## CA7 (Carbonic anhydrase 7) in Homo sapiens

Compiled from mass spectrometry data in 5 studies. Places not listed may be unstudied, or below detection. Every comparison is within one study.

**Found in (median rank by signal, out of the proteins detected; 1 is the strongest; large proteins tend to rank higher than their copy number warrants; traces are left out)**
cerebellum	no. 1900 of 3700 (3 studies, 1500 to 2300)
colon goblet cells	no. 3700 of 6800 (1 study)
prefrontal cortex	no. 5800 of 8500 (1 study)